Positive-mode lipids in latex of Hevea guianensis

Latex was tapped from seven-year-old Hevea guianensis trees in a Hevea species collection in Indonesia. This relative of the commercial rubber tree makes latex that is not suited to product use. Lipids were extracted with chloroform and methanol and measured by reversed-phase LC-MS/MS in positive ion mode, which mainly captures neutral lipids, steryl glycosides, ceramides and galactolipids.

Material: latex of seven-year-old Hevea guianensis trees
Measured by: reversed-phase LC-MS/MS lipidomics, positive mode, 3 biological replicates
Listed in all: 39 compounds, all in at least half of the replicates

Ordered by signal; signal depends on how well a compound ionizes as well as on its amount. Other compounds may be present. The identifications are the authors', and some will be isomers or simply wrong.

TG 18:1_18:1_18:2; TG 18:1_18:2_18:2; TG 18:2_18:2_18:2; TG 18:0_18:1_18:2; TG 20:0_18:1_18:2; ASG 29:1;O;Hex;FA 18:0; ASG 29:1;O;Hex;FA 20:0; TG 16:0_18:2_18:2; ASG 29:1;O;Hex;FA 18:2; TG 16:0_18:1_18:2; ASG 29:1;O;Hex;FA 18:1; TG 16:0_18:1_18:1; HexCer 18:1;O3/24:0;(2OH); TG 18:0_18:1_18:1; ASG 29:1;O;Hex;FA 20:2; Cer 18:0;O3/24:0;O; TG 18:2_18:2_18:3; TG 20:0_18:1_18:1; ASG 29:1;O;Hex;FA 20:4; ST 29:1;O.
ASG 29:1;O;Hex;FA 22:2; HexCer 18:2;O2/18:0;O; Cer 18:1;O3/24:0;(2OH); HexCer 18:1;O3/26:0;(2OH); HexCer 18:1;O3/25:0;(2OH); HexCer 18:2;O2/24:0;O; HexCer 18:1;O3/23:0;(2OH); ASG 29:1;O;Hex;FA 18:3; DG 18:0_18:2; HexCer 18:2;O2/16:0;O; DGDG 18:0_18:2: found in 2 of 3; Cer 18:0;O3/25:0;(2OH); Cer 18:0;O3/23:0;O; HexCer 18:2;O2/20:0;O; Cer 18:1;O3/22:0;(2OH); ASG 29:2;O;Hex;FA 18:2; DG 18:1_18:2: found in 2 of 3; Cer 18:1;O3/23:0;(2OH); DG 18:0_18:1: found in 2 of 3.

The top rows are triacylglycerols made mostly of 18:1 and 18:2 chains. Acylated hexosyl sitosterols and a 2-hydroxy very-long-chain hexosylceramide follow, along with free sitosterol.